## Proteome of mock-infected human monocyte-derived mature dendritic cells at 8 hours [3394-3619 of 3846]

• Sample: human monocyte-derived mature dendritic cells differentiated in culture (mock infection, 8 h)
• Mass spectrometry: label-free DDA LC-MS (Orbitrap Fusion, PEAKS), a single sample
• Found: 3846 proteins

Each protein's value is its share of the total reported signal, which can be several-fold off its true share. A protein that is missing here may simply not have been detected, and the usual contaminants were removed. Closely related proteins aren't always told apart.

Phosphorylase b kinase regulatory subunit beta (PHKB): 6.4 ppm; NudC domain-containing protein 1 (NUDCD1): 6.4 ppm; Polyphosphoinositide phosphatase (FIG4): 6.4 ppm; Zinc finger protein 330 (ZNF330): 6.4 ppm; Large ribosomal subunit protein bL19m (MRPL19): 6.4 ppm; Erbin (ERBIN): 6.4 ppm; Serine--tRNA ligase mitochondrial (SARS2): 6.3 ppm; Lambda-crystallin homolog (CRYL1): 6.3 ppm; Rho-related GTP-binding protein RhoB (RHOB): 6.3 ppm; RNA polymerase II-associated factor 1 homolog (PAF1): 6.2 ppm; DCN1-like protein 3 (DCUN1D3): 6.2 ppm; Mitochondrial import inner membrane translocase subunit Tim10 B (TIMM10B): 6.2 ppm; PITH domain-containing protein 1 (PITHD1): 6.2 ppm; General transcription factor 3C polypeptide 1 (GTF3C1): 6.2 ppm; Integrator complex subunit 3 (INTS3): 6.2 ppm; Pre-mRNA-processing factor 39 (PRPF39): 6.1 ppm; Geranylgeranyl pyrophosphate synthase (GGPS1): 6.1 ppm; FERM, ARHGEF and pleckstrin domain-containing protein 2 (FARP2): 6.1 ppm; Phosphomevalonate kinase (PMVK): 6.1 ppm; CCR4-NOT transcription complex subunit 10 (CNOT10): 6.1 ppm; Melanoma-associated antigen D2 (MAGED2): 6.1 ppm; BLOC-1-related complex subunit 5 (BORCS5): 6.1 ppm; Elongin-A (TCEB3): 6.1 ppm.
Selenocysteine-specific elongation factor (EEFSEC): 6.1 ppm; Volume-regulated anion channel subunit LRRC8C (LRRC8C): 6.1 ppm; Oxysterol-binding protein-related protein 2 (OSBPL2): 6.1 ppm; Protein disulfide isomerase CRELD1 (CRELD1): 6.1 ppm; F-BAR domain only protein 2 (FCHO2): 6.1 ppm; Anoctamin-10 (ANO10): 6 ppm; Cleavage stimulation factor subunit 2 tau variant (CSTF2T): 6 ppm; Peptidyl-prolyl cis-trans isomerase (PPIE): 5.9 ppm; Ran-binding protein 9 (RANBP9): 5.9 ppm; ABI gene family member 3 (ABI3): 5.9 ppm; RNA cytidine acetyltransferase (NAT10): 5.9 ppm; Lymphoid-restricted membrane protein (LRMP): 5.9 ppm; Ubiquinol-cytochrome c reductase complex assembly factor 2 (UQCC2): 5.9 ppm; Protein phosphatase 3 catalytic subunit alpha (PPP3CA): 5.9 ppm; Poly(A) polymerase alpha (PAPOLA): 5.9 ppm; Homer protein homolog 1 (HOMER1): 5.9 ppm; RAB7A-interacting MON1-CCZ1 complex subunit 1 (RIMOC1): 5.9 ppm; Receptor expression-enhancing protein 3 (REEP3): 5.8 ppm; Autophagy-related protein 9A (ATG9A): 5.8 ppm; Junctional adhesion molecule-like (JAML): 5.8 ppm; WD repeat-containing protein 91 (WDR91): 5.8 ppm; Serine/threonine-protein kinase 3 (STK3): 5.7 ppm; Protein SCO2 homolog, mitochondrial (SCO2): 5.7 ppm.
Pre-mRNA-splicing factor ATP-dependent RNA helicase DHX16 (DHX16): 5.7 ppm; Collectin-12 (COLEC12): 5.7 ppm; Ras-related protein Rab-7L1 (RAB29): 5.7 ppm; Type II inositol 1,4,5-trisphosphate 5-phosphatase (INPP5B): 5.7 ppm; DNA mismatch repair protein Msh2 (MSH2): 5.7 ppm; Thrombospondin-1 (THBS1): 5.7 ppm; AP-5 complex subunit zeta-1 (AP5Z1): 5.7 ppm; Oxidation resistance protein 1 (OXR1): 5.6 ppm; Phospholipase D2 (PLD2): 5.6 ppm; ADP-ribosylation factor-like protein 6-interacting protein 4 (ARL6IP4): 5.6 ppm; Secernin-1 (SCRN1): 5.6 ppm; Ubiquitin-like protein ISG15 (ISG15): 5.6 ppm; Tuftelin-interacting protein 11 (TFIP11): 5.6 ppm; Tumor necrosis factor receptor superfamily member 4 (TNFRSF4): 5.5 ppm; Arf-GAP with GTPase, ANK repeat and PH domain-containing protein 3 (AGAP3): 5.5 ppm; Vacuolar protein sorting-associated protein 52 homolog (VPS52): 5.5 ppm; Heparan sulfate 2-O-sulfotransferase 1 (HS2ST1): 5.5 ppm; Squalene monooxygenase (SQLE): 5.5 ppm; Tumor necrosis factor ligand superfamily member 4 (TNFSF4): 5.5 ppm; Disco-interacting protein 2 homolog B (DIP2B): 5.4 ppm; 60S ribosomal export protein NMD3 (NMD3): 5.4 ppm; Probable leucine--tRNA ligase mitochondrial (LARS2): 5.4 ppm; WD repeat-containing protein 41 (WDR41): 5.4 ppm.
Selenoprotein O (SELENOO): 5.4 ppm; Large ribosomal subunit protein mL39 (MRPL39): 5.4 ppm; Mediator of RNA polymerase II transcription subunit 24 (MED24): 5.4 ppm; Tyrosine-protein kinase JAK2 (JAK2): 5.3 ppm; Pantothenate kinase 2, mitochondrial (PANK2): 5.3 ppm; Polynucleotide 5'-hydroxyl-kinase NOL9 (NOL9): 5.3 ppm; Cell division cycle protein 27 homolog (CDC27): 5.3 ppm; NADPH:adrenodoxin oxidoreductase mitochondrial (FDXR): 5.3 ppm; ETS-related transcription factor Elf-1 (ELF1): 5.3 ppm; 39S ribosomal protein L4 mitochondrial (MRPL4): 5.3 ppm; Protein phosphatase 1 regulatory subunit 12C (PPP1R12C): 5.3 ppm; Synaptic vesicle membrane protein VAT-1 homolog-like (VAT1L): 5.3 ppm; Cysteine desulfurase (NFS1): 5.2 ppm; Protein pelota homolog (PELO): 5.2 ppm; Tight junction-associated protein 1 (TJAP1): 5.2 ppm; Prostaglandin reductase 2 (PTGR2): 5.2 ppm; Galectin-9B (LGALS9B): 5.2 ppm; Kinesin-like protein KIF3B (KIF3B): 5.2 ppm; CREB-regulated transcription coactivator 2 (CRTC2): 5.2 ppm; Protein NEDD1 (NEDD1): 5.1 ppm; Torsin-1B (TOR1B): 5.1 ppm; Sestrin-3 (SESN3): 5.1 ppm; Tropomyosin beta chain (TPM2): 5.1 ppm.
P2X purinoceptor 4 (P2RX4): 5.1 ppm; Poly(ADP-ribose) polymerase family member 14 (PARP14): 5.1 ppm; StAR-related lipid transfer protein 3 (STARD3): 5.1 ppm; Retinoblastoma-associated protein (RB1): 5.1 ppm; Spermatogenesis-associated serine-rich protein 2 (SPATS2): 5.1 ppm; Torsin-2A (TOR2A): 5 ppm; Huntingtin-interacting protein K (HYPK): 5 ppm; Putative PIP5K1A and PSMD4-like protein (PIPSL): 5 ppm; Dihydropyrimidine dehydrogenase [NADP(+)] (DPYD): 5 ppm; Inositol 1,4,5-trisphosphate-gated calcium channel ITPR2 (ITPR2): 4.9 ppm; Tetraspanin-33 (TSPAN33): 4.9 ppm; Biorientation of chromosomes in cell division protein 1-like 1 (BOD1L1): 4.9 ppm; RAC-beta serine/threonine-protein kinase (AKT2): 4.9 ppm; Kelch repeat and BTB domain-containing protein 11 (KBTBD11): 4.9 ppm; GTPase-activating protein and VPS9 domain-containing protein 1 (GAPVD1): 4.9 ppm; BAG family molecular chaperone regulator 4 (BAG4): 4.9 ppm; Small ribosomal subunit protein mS29 (DAP3): 4.8 ppm; Zinc finger CCCH-type antiviral protein 1 (ZC3HAV1): 4.8 ppm; Armadillo repeat-containing X-linked protein 3 (ARMCX3): 4.8 ppm; Dehydrogenase/reductase SDR family member 7B (DHRS7B): 4.8 ppm; Ras-related protein Rab-44 (RAB44): 4.8 ppm; ElaC homolog 2 (E. coli) isoform CRA_a (ELAC2): 4.8 ppm; Clathrin heavy chain 2 (CLTCL1): 4.8 ppm.
VIP36-like protein (LMAN2L): 4.7 ppm; Trafficking protein particle complex subunit 9 (TRAPPC9): 4.7 ppm; Centrin-2 (CETN2): 4.7 ppm; E3 ubiquitin-protein ligase KCMF1 (KCMF1): 4.6 ppm; Zinc finger CCCH-type with G patch domain-containing protein (ZGPAT): 4.6 ppm; Pre-mRNA-splicing factor CWC22 homolog (CWC22): 4.6 ppm; BRCA2 and CDKN1A-interacting protein (BCCIP): 4.6 ppm; Merlin (NF2): 4.6 ppm; Nuclear receptor corepressor 2 (NCOR2): 4.6 ppm; Alpha-aminoadipic semialdehyde dehydrogenase (ALDH7A1): 4.6 ppm; Inactive phospholipase C-like protein 2 (PLCL2): 4.6 ppm; Interleukin-18 (IL18): 4.6 ppm; Hepatitis A virus cellular receptor 2 (HAVCR2): 4.6 ppm; Protein KHNYN (KHNYN): 4.5 ppm; eIF-2-alpha kinase GCN2 (EIF2AK4): 4.5 ppm; Chromosome 12 open reading frame 43 isoform CRA_b (C12orf43): 4.5 ppm; Large neutral amino acids transporter small subunit 1 (SLC7A5): 4.5 ppm; Endoplasmic reticulum mannosyl-oligosaccharide 1,2-alpha-mannosidase (MAN1B1): 4.5 ppm; Surfeit locus protein 1 (SURF1): 4.5 ppm; RalA-binding protein 1 (RALBP1): 4.4 ppm; Ubiquitin-conjugating enzyme E2 J1 (UBE2J1): 4.4 ppm; DnaJ homolog subfamily C member 1 (DNAJC1): 4.4 ppm; Voltage-gated potassium channel subunit beta-2 (KCNAB2): 4.4 ppm.
TP53-binding protein 1 (TP53BP1): 4.4 ppm; BCL2/adenovirus E1B 19 kDa protein-interacting protein 2 (BNIP2): 4.4 ppm; Protein MON2 homolog (MON2): 4.4 ppm; Triacylglycerol hydrolase DDHD2 (DDHD2): 4.3 ppm; Microtubule-actin cross-linking factor 1 isoforms 1/2/3/5 (MACF1): 4.3 ppm; DmX-like protein 2 (DMXL2): 4.3 ppm; PHD finger protein 3 (PHF3): 4.3 ppm; CCR4-NOT transcription complex subunit 4 (CNOT4): 4.3 ppm; GPI-anchor transamidase component PIGS (PIGS): 4.3 ppm; NADH dehydrogenase [ubiquinone] 1 alpha subcomplex subunit 11 (NDUFA11): 4.3 ppm; Son of sevenless homolog 1 (SOS1): 4.3 ppm; Nuclear receptor coactivator 7 (NCOA7): 4.2 ppm; Nuclear cap-binding protein subunit 3 (NCBP3): 4.2 ppm; Alpha-N-acetylglucosaminidase (NAGLU): 4.2 ppm; RNA 2'-O-methyltransferase FBLL1 (FBLL1): 4.2 ppm; Translation initiation factor eIF-2B subunit delta (EIF2B4): 4.2 ppm; Mediator of RNA polymerase II transcription subunit 12 (TNRC11): 4.2 ppm; Lysophospholipase-like protein 1 (LYPLAL1): 4.1 ppm; Mitotic-spindle organizing protein 2B (MZT2B): 4.1 ppm; ATP-dependent RNA helicase DHX58 (DHX58): 4.1 ppm; Zinc finger protein 516 (ZNF516): 4.1 ppm; Potassium voltage-gated channel subfamily KQT member 1 (KCNQ1): 4.1 ppm; Cyclin-D1-binding protein 1 (CCNDBP1): 4.1 ppm.
Forkhead box protein O3 (FOXO3): 4.1 ppm; Thymosin beta-10 (TMSB10): 4.1 ppm; Adenylate cyclase type 7 (ADCY7): 4.1 ppm; Aldehyde dehydrogenase 1A1 (ALDH1A1): 4.1 ppm; Triple functional domain protein (TRIO): 4.1 ppm; Thyroid receptor-interacting protein 11 (TRIP11): 4 ppm; Inositol-trisphosphate 3-kinase B (ITPKB): 4 ppm; Nibrin (NBN): 4 ppm; Negative elongation factor C/D (NELFCD): 4 ppm; Exosome complex component RRP46 (EXOSC5): 4 ppm; Tumor necrosis factor alpha-induced protein 8-like protein 3 (TNFAIP8L3): 4 ppm; Autophagy-related protein 2 homolog A (ATG2A): 4 ppm; Exosome complex component RRP45 (EXOSC9): 4 ppm; Solute carrier family 38 member 10 (SLC38A10): 4 ppm; Serine racemase (SRR): 4 ppm; Plexin-C1 (PLXNC1): 3.9 ppm; Myotubularin (MTM1): 3.9 ppm; TBC1 domain family member 24 (TBC1D24): 3.9 ppm; E3 ubiquitin-protein ligase TRIM33 (TRIM33): 3.9 ppm; Beta-1-syntrophin (SNTB1): 3.9 ppm; Lymphocyte cytosolic protein 2 (LCP2): 3.9 ppm; Transcriptional repressor p66-beta (GATAD2B): 3.9 ppm; RNA-binding protein 33 (RBM33): 3.9 ppm.
Nucleoporin NUP188 (NUP188): 3.9 ppm; 2-oxoisovalerate dehydrogenase subunit alpha, mitochondrial (BCKDHA): 3.8 ppm; Lethal(3)malignant brain tumor-like protein 4 (L3MBTL4): 3.8 ppm; Mitochondrial thiamine pyrophosphate carrier (SLC25A19): 3.8 ppm; Pre-mRNA-splicing factor SYF1 (XAB2): 3.8 ppm; PHD finger protein 6 (PHF6): 3.8 ppm; Phosphatidylinositol 5-phosphate 4-kinase type-2 beta (PIP4K2B): 3.8 ppm; DENN domain-containing protein 1B (DENND1B): 3.8 ppm; DDB1- and CUL4-associated factor 1 (DCAF1): 3.8 ppm; Zinc finger CCCH domain-containing protein 11A (ZC3H11A): 3.8 ppm; Sodium/hydrogen exchanger (SLC9A7): 3.8 ppm; Fragile X mental retardation 1 isoform CRA_e (FMR1): 3.7 ppm; Plasminogen receptor (KT) (PLGRKT): 3.7 ppm; Mitochondrial Rho GTPase (RHOT1): 3.7 ppm; Thyrotropin-releasing hormone-degrading ectoenzyme (TRHDE): 3.7 ppm; tRNA (adenine(58)-N(1))-methyltransferase catalytic subunit TRMT61A (TRMT61A): 3.7 ppm; Krueppel-like factor 13 (KLF13): 3.7 ppm; Casein kinase I isoform gamma-3 (CSNK1G3): 3.7 ppm; Exosome complex component RRP41 (EXOSC4): 3.6 ppm; Protein FAM219B (FAM219B): 3.6 ppm; Probable ATP-dependent RNA helicase DDX47 (DDX47): 3.6 ppm; Nucleoporin NUP35 (NUP35): 3.6 ppm; Lysine-specific demethylase 2A (KDM2A): 3.6 ppm.
Protein SCAF11 (SCAF11): 3.6 ppm; WASP homolog-associated protein with actin, membranes and microtubules (WHAMM): 3.6 ppm; Mitogen-activated protein kinase kinase kinase 1 (MAP3K1): 3.6 ppm; Protein arginine N-methyltransferase 9 (PRMT9): 3.5 ppm; TRAF3-interacting JNK-activating modulator (TRAF3IP3): 3.5 ppm; WD repeat domain phosphoinositide-interacting protein 4 (WDR45): 3.5 ppm; Transmembrane protein 245 (TMEM245): 3.5 ppm; Arf-GAP with coiled-coil, ANK repeat and PH domain-containing protein 1 (ACAP1): 3.5 ppm; Armadillo repeat-containing protein 6 (ARMC6): 3.4 ppm; Fibronectin type-III domain-containing protein 3A (FNDC3A): 3.4 ppm; Interferon-induced GTP-binding protein Mx2 (MX2): 3.4 ppm; 3',5'-cyclic-AMP phosphodiesterase 4A (PDE4A): 3.4 ppm; Conserved oligomeric Golgi complex subunit 7 (COG7): 3.4 ppm; Non-canonical poly(A) RNA polymerase PAPD5 (PAPD5): 3.4 ppm; Peptidyl-prolyl cis-trans isomerase (PPIL3): 3.4 ppm; Reticulon-2 (RTN2): 3.4 ppm; Copine-8 (CPNE8): 3.4 ppm; ARHGAP12 protein (ARHGAP12): 3.4 ppm; CDK2-associated and cullin domain-containing protein 1 (CACUL1): 3.3 ppm.